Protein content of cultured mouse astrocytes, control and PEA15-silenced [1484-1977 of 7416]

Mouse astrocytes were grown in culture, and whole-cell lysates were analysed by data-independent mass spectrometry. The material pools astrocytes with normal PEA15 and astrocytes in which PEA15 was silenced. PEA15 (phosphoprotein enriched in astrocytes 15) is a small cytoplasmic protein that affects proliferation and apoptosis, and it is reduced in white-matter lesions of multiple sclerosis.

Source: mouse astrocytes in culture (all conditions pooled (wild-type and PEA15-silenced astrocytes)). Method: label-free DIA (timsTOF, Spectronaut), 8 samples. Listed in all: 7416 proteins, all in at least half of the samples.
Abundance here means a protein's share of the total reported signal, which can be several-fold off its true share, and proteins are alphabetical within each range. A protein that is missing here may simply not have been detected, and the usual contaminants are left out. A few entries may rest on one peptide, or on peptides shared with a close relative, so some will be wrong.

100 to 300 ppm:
gene_name	protein_name
Ap1s1	AP-1 complex subunit sigma-1A
Arsa	Arylsulfatase A
Atp5mk	ATP synthase F(0) complex subunit k, mitochondrial
Atp6v1d	V-type proton ATPase subunit D
Ca2	Carbonic anhydrase 2
Chmp5	Charged multivesicular body protein 5
Clasp1	CLIP-associating protein 1
Clip2	CAP-Gly domain-containing linker protein 2
Clta	Clathrin light chain A
Cluh	Clustered mitochondria protein homolog
Cmas	N-acylneuraminate cytidylyltransferase
Cnih4	Protein cornichon homolog 4
Cnpy4	Protein canopy homolog 4
Copz1	Coatomer subunit zeta-1
Cox7a1	Cytochrome c oxidase subunit 7A1, mitochondrial
Crkl	Crk-like protein
Ctbp1	C-terminal-binding protein 1
Dap3	Small ribosomal subunit protein mS29
Dcaf8	DDB1- and CUL4-associated factor 8
Dhx58	ATP-dependent RNA helicase DHX58
Drg2	Developmentally-regulated GTP-binding protein 2
Eif4g3	Eukaryotic translation initiation factor 4 gamma 3
Elp6	Elongator complex protein 6
Fermt2	Fermitin family homolog 2
Gfus	GDP-L-fucose synthase
Gng12	Guanine nucleotide-binding protein G(I)/G(S)/G(O) subunit gamma-12
Gspt1	Eukaryotic peptide chain release factor GTP-binding subunit ERF3A
Gtpbp1	GTP-binding protein 1
H2-K1	H-2 class I histocompatibility antigen, K-B alpha chain
Hmgb2	High mobility group protein B2
Hspa13	Heat shock 70 kDa protein 13
Ipo4	Importin-4
Kif2a	Kinesin-like protein KIF2A
Ktn1	Kinectin
Lamb2	Laminin subunit beta-2
Larp4	La-related protein 4
Man2c1	Alpha-mannosidase 2C1
Map1lc3b	Microtubule-associated protein 1 light chain 3 beta
Metap1	Methionine aminopeptidase 1
Mrpl12	Large ribosomal subunit protein bL12m
Msmo1	Methylsterol monooxygenase 1
Mtx1	Metaxin-1
Mybbp1a	Myb-binding protein 1A
Nampt	Nicotinamide phosphoribosyltransferase
Npm1	Nucleophosmin
Nptn	Neuroplastin
Pgs1	CDP-diacylglycerol--glycerol-3-phosphate 3-phosphatidyltransferase, mitochondrial
Pitpnb	Phosphatidylinositol transfer protein beta isoform
Ppm1b	Protein phosphatase 1B
Ptcd3	Small ribosomal subunit protein mS39
Rab18	Ras-related protein Rab-18
Rpl3	Large ribosomal subunit protein uL3
Sec23ip	SEC23-interacting protein
Septin11	Septin-11
Srsf10	Serine/arginine-rich splicing factor 10
Srsf7	Serine/arginine-rich splicing factor 7
Stard5	StAR-related lipid transfer protein 5
Tax1bp3	Tax1-binding protein 3
Tmem38b	Trimeric intracellular cation channel type B
Tmtc3	Protein O-mannosyl-transferase TMTC3

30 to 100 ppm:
gene_name	protein_name
Aaas	Aladin
Aak1	AP2-associated protein kinase 1
Abcf2	ATP-binding cassette sub-family F member 2
Abhd14b	Putative protein-lysine deacylase ABHD14B
Abitram	Protein Abitram
Abr	Active breakpoint cluster region-related protein
Abraxas2	BRISC complex subunit Abraxas 2
Acad8	Isobutyryl-CoA dehydrogenase, mitochondrial
Acbd3	Golgi resident protein GCP60
Acss2	Acetyl-coenzyme A synthetase, cytoplasmic
Actl6a	Actin-like protein 6A
Agpat4	1-acyl-sn-glycerol-3-phosphate acyltransferase delta
Agps	Alkyldihydroxyacetonephosphate synthase, peroxisomal
Aida	Axin interactor, dorsalization-associated protein
Aif1	Allograft inflammatory factor 1
Aldh3b1	Aldehyde dehydrogenase family 3 member B1
Alg5	Dolichyl-phosphate beta-glucosyltransferase
Anp32e	Acidic leucine-rich nuclear phosphoprotein 32 family member E
Anxa7	Annexin A7
Ap1g1	AP-1 complex subunit gamma-1
Ap3m1	AP-3 complex subunit mu-1
Apex1	DNA repair nuclease/redox regulator APEX1
Apoo	MICOS complex subunit Mic26
Appl1	DCC-interacting protein 13-alpha
Appl2	DCC-interacting protein 13-beta
Arap2	Arf-GAP with Rho-GAP domain, ANK repeat and PH domain-containing protein 2
Arf5	ADP-ribosylation factor 5
Arhgap17	Rho GTPase-activating protein 17
Arpc5	Actin-related protein 2/3 complex subunit 5
Asf1a	Histone chaperone ASF1A
Asph	Aspartyl/asparaginyl beta-hydroxylase
Atg2b	Autophagy-related protein 2 homolog B
Atl3	Atlastin-3
Atp6v0d1	V-type proton ATPase subunit d 1
Atp6v1e1	V-type proton ATPase subunit E 1
Bckdha	2-oxoisovalerate dehydrogenase subunit alpha, mitochondrial
Bcl2l13	Bcl-2-like protein 13
Bles03	UPF0696 protein C11orf68 homolog
Bpnt2	Golgi-resident adenosine 3',5'-bisphosphate 3'-phosphatase
Brox	BRO1 domain-containing protein BROX
Bub3	Mitotic checkpoint protein BUB3
Bzw1	eIF5-mimic protein 2
Cab39l	Calcium-binding protein 39-like
Cacybp	Calcyclin-binding protein
Cadm4	Cell adhesion molecule 4
Camk1	Calcium/calmodulin-dependent protein kinase type 1
Cbl	E3 ubiquitin-protein ligase CBL
Ccdc22	Coiled-coil domain-containing protein 22
Cd109	CD109 antigen
Cd63	CD63 antigen
Cd81	CD81 antigen
Cdc42bpb	Serine/threonine-protein kinase MRCK beta
Cdk5	Cyclin-dependent kinase 5
Cdv3	Protein CDV3
Celf2	CUGBP Elav-like family member 2
Cfl2	Cofilin-2
Chchd2	Coiled-coil-helix-coiled-coil-helix domain-containing protein 2
Chid1	Chitinase domain-containing protein 1
Chp1	Calcineurin B homologous protein 1
Cirbp	Cold-inducible RNA-binding protein
Cisd2	CDGSH iron-sulfur domain-containing protein 2
Clpp	ATP-dependent Clp protease proteolytic subunit, mitochondrial
Cnot1	CCR4-NOT transcription complex subunit 1
Cog4	Conserved oligomeric Golgi complex subunit 4
Cops5	COP9 signalosome complex subunit 5
Coq9	Ubiquinone biosynthesis protein COQ9, mitochondrial
Coro1b	Coronin-1B
Coro7	Coronin-7
Cp	Ceruloplasmin
Cpd	Carboxypeptidase D
Cpq	Carboxypeptidase Q
Cpsf7	Cleavage and polyadenylation specificity factor subunit 7
Crk	Adapter molecule crk
Csnk2b	Casein kinase II subunit beta
Cstb	Cystatin-B
Cstpp1	Centriolar satellite-associated tubulin polyglutamylase complex regulator 1
Ctdnep1	CTD nuclear envelope phosphatase 1
Ctnna2	Catenin alpha-2
Ctps1	CTP synthase 1
Ctso	Cathepsin O
Ctu2	Cytoplasmic tRNA 2-thiolation protein 2
Cul4a	Cullin-4A
Cul5	Cullin-5
Cyp51a1	Lanosterol 14-alpha demethylase
Dad1	Dolichyl-diphosphooligosaccharide--protein glycosyltransferase subunit DAD1
Dazap1	DAZ-associated protein 1
Dbt	Lipoamide acyltransferase component of branched-chain alpha-keto acid dehydrogenase complex, mitochondrial
Dcakd	Dephospho-CoA kinase domain-containing protein
Dctn5	Dynactin subunit 5
Ddx19a	ATP-dependent RNA helicase DDX19A
Dek	Protein DEK
Dennd4c	DENN domain-containing protein 4C
Des	Desmin
Dnaja1	DnaJ homolog subfamily A member 1
Dock1	Dedicator of cytokinesis protein 1
Dpm1	Dolichol-phosphate mannosyltransferase subunit 1
Dpp7	Dipeptidyl peptidase 2
Drg1	Developmentally-regulated GTP-binding protein 1
Dusp14	Dual specificity protein phosphatase 14
Dusp22	Dual specificity protein phosphatase 22
Dync1i2	Cytoplasmic dynein 1 intermediate chain 2
Dynlrb2	Dynein light chain roadblock-type 2
Ears2	Nondiscriminating glutamyl-tRNA synthetase EARS2, mitochondrial
Echdc2	Enoyl-CoA hydratase domain-containing protein 2, mitochondrial
Eea1	Early endosome antigen 1
Egln1	Egl nine homolog 1
Ei24	Etoposide-induced protein 2.4
Eif3k	Eukaryotic translation initiation factor 3 subunit K
Eif6	Eukaryotic translation initiation factor 6
Elavl1	ELAV-like protein 1
Emc2	ER membrane protein complex subunit 2
Emc3	ER membrane protein complex subunit 3
Endog	Endonuclease G, mitochondrial
Enpp4	Bis(5'-adenosyl)-triphosphatase enpp4
Eps15	Epidermal growth factor receptor substrate 15
Erp44	Endoplasmic reticulum resident protein 44
Ethe1	Persulfide dioxygenase ETHE1, mitochondrial
Exosc6	Exosome complex component MTR3
Fads3	Fatty acid desaturase 3
Farsa	Phenylalanine--tRNA ligase alpha subunit
Fbxo22	F-box only protein 22
Fcer1g	High affinity immunoglobulin epsilon receptor subunit gamma
Fdps	Farnesyl pyrophosphate synthase
Fkbp15	FK506-binding protein 15
Fkbp2	Peptidyl-prolyl cis-trans isomerase FKBP2
Fth1	Ferritin heavy chain
Ftl1	Ferritin light chain 1
Fyco1	FYVE and coiled-coil domain-containing protein 1
Galnt1	Polypeptide N-acetylgalactosaminyltransferase 1
Galnt2	Polypeptide N-acetylgalactosaminyltransferase 2
Galnt7	N-acetylgalactosaminyltransferase 7
Gap43	Neuromodulin
Gla	Alpha-galactosidase A
Gldc	Glycine dehydrogenase (decarboxylating), mitochondrial
Gm2a	Ganglioside GM2 activator
Gmppb	Mannose-1-phosphate guanylyltransferase catalytic subunit beta
Gng2	Guanine nucleotide-binding protein G(I)/G(S)/G(O) subunit gamma-2
Golga5	Golgin subfamily A member 5
Golga7	Golgin subfamily A member 7
Golph3	Golgi phosphoprotein 3
Gpd1	Glycerol-3-phosphate dehydrogenase [NAD(+)], cytoplasmic
Gphn	Gephyrin
Gpx7	Glutathione peroxidase 7
Gria1	Glutamate receptor 1
Gstk1	Glutathione S-transferase kappa 1
Gstm2	Glutathione S-transferase Mu 2
Gstm5	Glutathione S-transferase Mu 5
Haghl	Hydroxyacylglutathione hydrolase-like protein
Hectd3	E3 ubiquitin-protein ligase HECTD3
Hgsnat	Heparan-alpha-glucosaminide N-acetyltransferase
Hk2	Hexokinase-2
Hmox2	Heme oxygenase 2
Hras	GTPase HRas
Hspa14	Heat shock 70 kDa protein 14
Huwe1	E3 ubiquitin-protein ligase HUWE1
Ift140	Intraflagellar transport protein 140 homolog
Ift27	Intraflagellar transport protein 27 homolog
Ilvbl	2-hydroxyacyl-CoA lyase 2
Inpp1	Inositol polyphosphate 1-phosphatase
Inppl1	Phosphatidylinositol 3,4,5-trisphosphate 5-phosphatase 2
Ipo7	Importin-7
Iscu	Iron-sulfur cluster assembly enzyme ISCU
Isoc1	Isochorismatase domain-containing protein 1
Isoc2a	Isochorismatase domain-containing protein 2A
Itga5	Integrin alpha-5
Itgb1bp1	Integrin beta-1-binding protein 1
Kgd4	Alpha-ketoglutarate dehydrogenase component 4
Kyat3	Kynurenine--oxoglutarate transaminase 3
Lactb2	Endoribonuclease LACTB2
Lamtor2	Ragulator complex protein LAMTOR2
Lancl1	Glutathione S-transferase LANCL1
Laptm4a	Lysosomal-associated transmembrane protein 4A
Lasp1	LIM and SH3 domain protein 1
Lman1	Protein ERGIC-53
Lmbrd1	Lysosomal cobalamin transport escort protein LMBD1
Lmnb2	Lamin-B2
Lonp2	Lon protease homolog 2, peroxisomal
Lpp	Lipoma-preferred partner homolog
Lrrc40	Leucine-rich repeat-containing protein 40
Lrrc8c	Volume-regulated anion channel subunit LRRC8C
Lsm12	Protein LSM12
Lsm5	U6 snRNA-associated Sm-like protein LSm5
Luzp1	Leucine zipper protein 1
M6pr	Cation-dependent mannose-6-phosphate receptor
Map1s	Microtubule-associated protein 1S
Mapt	Microtubule-associated protein tau
Marchf5	E3 ubiquitin-protein ligase MARCHF5
Marcksl1	MARCKS-related protein
Mbd3	Methyl-CpG-binding domain protein 3
Mbp	Myelin basic protein
Mcm2	DNA replication licensing factor MCM2
Mcm3	DNA replication licensing factor MCM3
Mcm6	DNA replication licensing factor MCM6
Mdp1	Magnesium-dependent phosphatase 1
Mea1	Male-enhanced antigen 1
Mecr	Enoyl-[acyl-carrier-protein] reductase, mitochondrial
Mfn2	Mitofusin-2
Mmgt1	ER membrane protein complex subunit 5
Mob1b/Mob1a	MOB kinase activator 1B
Mrpl10	Large ribosomal subunit protein uL10m
Mrpl11	Large ribosomal subunit protein uL11m
Mrpl37	Large ribosomal subunit protein mL37
Mrpl38	Large ribosomal subunit protein mL38
Mrpl40	Large ribosomal subunit protein mL40
Mrps17	Small ribosomal subunit protein uS17m
Mrps22	Small ribosomal subunit protein mS22
Mrps7	Small ribosomal subunit protein uS7m
Msi1	RNA-binding protein Musashi homolog 1
Mta1	Metastasis-associated protein MTA1
Mtor	Serine/threonine-protein kinase mTOR
Mtr	Methionine synthase
Myadm	Myeloid-associated differentiation marker
Mydgf	Myeloid-derived growth factor
Myl9	Myosin regulatory light polypeptide 9
Naa50	N-alpha-acetyltransferase 50
Nadk2	NAD kinase 2, mitochondrial
Naprt	Nicotinate phosphoribosyltransferase
Ndrg2	Protein NDRG2
Ndufa11	NADH dehydrogenase [ubiquinone] 1 alpha subcomplex subunit 11
Ndufab1	Acyl carrier protein, mitochondrial
Ndufb11	NADH dehydrogenase [ubiquinone] 1 beta subcomplex subunit 11, mitochondrial
Ndufs5	NADH dehydrogenase [ubiquinone] iron-sulfur protein 5
Ndufs7	NADH dehydrogenase [ubiquinone] iron-sulfur protein 7, mitochondrial
Nebl	LIM zinc-binding domain-containing Nebulette
Necap2	Adaptin ear-binding coat-associated protein 2
Nedd4	E3 ubiquitin-protein ligase NEDD4
Ngly1	Peptide-N(4)-(N-acetyl-beta-glucosaminyl)asparagine amidase
Nipsnap1	Protein NipSnap homolog 1
Nln	Neurolysin, mitochondrial
Nploc4	Nuclear protein localization protein 4 homolog
Nsf	Vesicle-fusing ATPase
Nsun2	RNA cytosine C(5)-methyltransferase NSUN2
Nudc	Nuclear migration protein nudC
Nudt18	8-oxo-dGDP phosphatase NUDT18
Nudt2	Bis(5'-nucleosyl)-tetraphosphatase [asymmetrical]
Nudt7	Peroxisomal coenzyme A diphosphatase NUDT7
Nudt9	ADP-ribose pyrophosphatase, mitochondrial
Nup155	Nuclear pore complex protein Nup155
Opa1	Dynamin-like GTPase OPA1, mitochondrial
Oplah	5-oxoprolinase
Oscp1	Protein OSCP1
Oxnad1	Oxidoreductase NAD-binding domain-containing protein 1
Oxsr1	Serine/threonine-protein kinase OSR1
Pabir2/Pabir1	PABIR family member 2
Pacs1	Phosphofurin acidic cluster sorting protein 1
Pafah1b3	Platelet-activating factor acetylhydrolase IB subunit alpha1
Parp3	Protein mono-ADP-ribosyltransferase PARP3
Pawr	PRKC apoptosis WT1 regulator protein
Pcbp3	Poly(rC)-binding protein 3
Pcyt1a	Choline-phosphate cytidylyltransferase A
Pde1a	Dual specificity calcium/calmodulin-dependent 3',5'-cyclic nucleotide phosphodiesterase 1A
Pde6d	Retinal rod rhodopsin-sensitive cGMP 3',5'-cyclic phosphodiesterase subunit delta
Pdk1	[Pyruvate dehydrogenase (acetyl-transferring)] kinase isozyme 1, mitochondrial
Pepd	Xaa-Pro dipeptidase
Pfas	Phosphoribosylformylglycinamidine synthase
Pfdn2	Prefoldin subunit 2
Pgm3	Phosphoacetylglucosamine mutase
Phkb	Phosphorylase b kinase regulatory subunit beta
Phldb1	Pleckstrin homology-like domain family B member 1
Phpt1	14 kDa phosphohistidine phosphatase
Pigk	GPI-anchor transamidase
Pin1	Peptidyl-prolyl cis-trans isomerase NIMA-interacting 1
Pkn1	Serine/threonine-protein kinase N1
Pkp4	Plakophilin-4
Pla2g4a	Cytosolic phospholipase A2
Plcd1	1-phosphatidylinositol 4,5-bisphosphate phosphodiesterase delta-1
Plcd4	1-phosphatidylinositol 4,5-bisphosphate phosphodiesterase delta-4
Plod1	Procollagen-lysine,2-oxoglutarate 5-dioxygenase 1
Pls3	Plastin-3
Plxnb1	Plexin-B1
Pmpca	Mitochondrial-processing peptidase subunit alpha
Pmpcb	Mitochondrial-processing peptidase subunit beta
Pnn	Pinin
Pnpla6	Patatin-like phospholipase domain-containing protein 6
Pnpla8	Calcium-independent phospholipase A2-gamma
Pnpt1	Polyribonucleotide nucleotidyltransferase 1, mitochondrial
Pold1	DNA polymerase delta catalytic subunit
Polr1c	DNA-directed RNA polymerases I and III subunit RPAC1
Polr2a	DNA-directed RNA polymerase II subunit RPB1
Ppic	Peptidyl-prolyl cis-trans isomerase C
Ppid	Peptidyl-prolyl cis-trans isomerase D
Ppig	Peptidyl-prolyl cis-trans isomerase G
Ppp1ca	Serine/threonine-protein phosphatase PP1-alpha catalytic subunit
Ppp1r12c	Protein phosphatase 1 regulatory subunit 12C
Ppp2cb	Serine/threonine-protein phosphatase 2A catalytic subunit beta isoform
Ppp2r5a	Serine/threonine-protein phosphatase 2A 56 kDa regulatory subunit alpha isoform
Ppp4r3b	Serine/threonine-protein phosphatase 4 regulatory subunit 3B
Preb	Guanine nucleotide-exchange factor SEC12
Prkaa1	5'-AMP-activated protein kinase catalytic subunit alpha-1
Prkacb	cAMP-dependent protein kinase catalytic subunit beta
Prkar1a	cAMP-dependent protein kinase type I-alpha regulatory subunit
Prkcsh	Glucosidase 2 subunit beta
Prkd3	Serine/threonine-protein kinase D3
Prps1	Ribose-phosphate pyrophosphokinase 1
Psma1	Proteasome subunit alpha type-1
Psmd7	26S proteasome non-ATPase regulatory subunit 7
Psme3	Proteasome activator complex subunit 3
Ptdss1	Phosphatidylserine synthase 1
Ptges2	Prostaglandin E synthase 2
Ptgs1	Prostaglandin G/H synthase 1
Ptk7	Inactive tyrosine-protein kinase 7
Ptpn1	Tyrosine-protein phosphatase non-receptor type 1
Pxmp4	Peroxisomal membrane protein 4
Q6PIU9	Uncharacterized protein FLJ45252 homolog
Q8C3W1	Uncharacterized protein C1orf198 homolog
Q8VE95	UPF0598 protein C8orf82 homolog
Rab12	Ras-related protein Rab-12
Rab4b	Ras-related protein Rab-4B
Rab8a	Ras-related protein Rab-8A
Rabif	Guanine nucleotide exchange factor MSS4
Rac2	Ras-related C3 botulinum toxin substrate 2
Rac3	Ras-related C3 botulinum toxin substrate 3
Ranbp2	E3 SUMO-protein ligase RanBP2
Ranbp9	Ran-binding protein 9
Rap1gds1	Rap1 GTPase-GDP dissociation stimulator 1
Rap2b	Ras-related protein Rap-2b
Rbm12	RNA-binding protein 12
Rbm14	RNA-binding protein 14
Rbms1	RNA-binding motif, single-stranded-interacting protein 1
Rcc2	Protein RCC2
Rcn2	Reticulocalbin-2
Rgs10	Regulator of G-protein signaling 10
Rheb	GTP-binding protein Rheb
Rhot1	Mitochondrial Rho GTPase 1
RO60	RNA-binding protein Ro60
Rpl17	Large ribosomal subunit protein uL22
Rpl22	Large ribosomal subunit protein eL22
Rpl39	Large ribosomal subunit protein eL39
Rpl8	Large ribosomal subunit protein uL2
Rps12	Small ribosomal subunit protein eS12
Rps26	Small ribosomal subunit protein eS26
S100a16	Protein S100-A16
Scrib	Protein scribble homolog
Scyl1	N-terminal kinase-like protein
Sec24a	Protein transport protein Sec24A
Selenoh	Selenoprotein H
Selenon	Selenoprotein N
Sephs1	Selenide, water dikinase 1
Septin10	Septin-10
Setd3	Actin-histidine N-methyltransferase
Sf3a1	Splicing factor 3A subunit 1
Sf3b6	Splicing factor 3B subunit 6
Sgip1	SH3-containing GRB2-like protein 3-interacting protein 1
Sh3gl1	Endophilin-A2
Shroom3	Protein Shroom3
Sirt5	NAD-dependent protein deacylase sirtuin-5, mitochondrial
Slc25a10	Mitochondrial dicarboxylate carrier
Slc27a4	Long-chain fatty acid transport protein 4
Slc2a1	Solute carrier family 2, facilitated glucose transporter member 1
Slc35b2	Adenosine 3'-phospho 5'-phosphosulfate transporter 1
Slc37a2	Glucose-6-phosphate exchanger SLC37A2
Slc44a1	Choline transporter-like protein 1
Slirp	SRA stem-loop-interacting RNA-binding protein, mitochondrial
Slk	STE20-like serine/threonine-protein kinase
Sltm	SAFB-like transcription modulator
Smarca4	SWI/SNF-related matrix-associated actin-dependent regulator of chromatin subfamily A member 4
Smarcc1	SWI/SNF complex subunit SMARCC1
Smc3	Structural maintenance of chromosomes protein 3
Smpd1	Sphingomyelin phosphodiesterase
Snap47	Synaptosomal-associated protein 47
Snrpa1	U2 small nuclear ribonucleoprotein A'
Snrpd2	Small nuclear ribonucleoprotein Sm D2
Snrpg	Small nuclear ribonucleoprotein G
Snta1	Alpha-1-syntrophin
Snw1	SNW domain-containing protein 1
Snx2	Sorting nexin-2
Snx6	Sorting nexin-6
Snx9	Sorting nexin-9
Spcs2	Signal peptidase complex subunit 2
Srp68	Signal recognition particle subunit SRP68
Stat3	Signal transducer and activator of transcription 3
Stk24	Serine/threonine-protein kinase 24
Ston1	Stonin-1
Strn3	Striatin-3
Stxbp3	Syntaxin-binding protein 3
Sumo1	Small ubiquitin-related modifier 1
Syne1	Nesprin-1
Synpo	Synaptopodin
Tap1	Antigen peptide transporter 1
Tap2	Antigen peptide transporter 2
Tapbp	Tapasin
Tbc1d9b	TBC1 domain family member 9B
Tbce	Tubulin-specific chaperone E
Tcerg1	Transcription elongation regulator 1
Tgm2	Protein-glutamine gamma-glutamyltransferase 2
Timm44	Mitochondrial import inner membrane translocase subunit TIM44
Tjap1	Tight junction-associated protein 1
Tln2	Talin-2
Tlr13	Toll-like receptor 13
Tmem167a	Protein kish-A
Tmem254	Transmembrane protein 254
Tmem35a	Novel acetylcholine receptor chaperone
Tmlhe	Trimethyllysine dioxygenase, mitochondrial
Tmod1	Tropomodulin-1
Tmx3	Protein disulfide-isomerase TMX3
Tnpo1	Transportin-1
Tnpo3	Transportin-3
Tom1	Target of Myb1 membrane trafficking protein
Tomm70	Mitochondrial import receptor subunit TOM70
Tprkb	EKC/KEOPS complex subunit Tprkb
Tra2a	Transformer-2 protein homolog alpha
Trappc2	Trafficking protein particle complex subunit 2
Trappc5	Trafficking protein particle complex subunit 5
Trip12	E3 ubiquitin-protein ligase TRIP12
Tsc22d4	TSC22 domain family protein 4
Tsen54	tRNA-splicing endonuclease subunit Sen54
Ttc21b	Tetratricopeptide repeat protein 21B
Tubgcp2	Gamma-tubulin complex component 2
Uba3	NEDD8-activating enzyme E1 catalytic subunit
Ube2v1	Ubiquitin-conjugating enzyme E2 variant 1
Ube3c	Ubiquitin-protein ligase E3C
Ufl1	E3 UFM1-protein ligase 1
Ugdh	UDP-glucose 6-dehydrogenase
Usp47	Ubiquitin carboxyl-terminal hydrolase 47
Usp8	Ubiquitin carboxyl-terminal hydrolase 8
Vamp2	Vesicle-associated membrane protein 2
Vasp	Vasodilator-stimulated phosphoprotein
Vkorc1	Vitamin K epoxide reductase complex subunit 1
Vps26b	Vacuolar protein sorting-associated protein 26B
Vps33a	Vacuolar protein sorting-associated protein 33A
Vps35l	VPS35 endosomal protein-sorting factor-like
Vps39	Vam6/Vps39-like protein
Vps4b	Vacuolar protein sorting-associated protein 4B
Vti1b	Vesicle transport through interaction with t-SNAREs homolog 1B
Vwa8	von Willebrand factor A domain-containing protein 8
Washc1	WASH complex subunit 1
Washc2	WASH complex subunit 2
Washc4	WASH complex subunit 4
Washc5	WASH complex subunit 5
Wdr19	WD repeat-containing protein 19
Wdr47	WD repeat-containing protein 47
Wdr77	Methylosome protein WDR77
Wipf1	WAS/WASL-interacting protein family member 1
Zdhhc13	Palmitoyltransferase ZDHHC13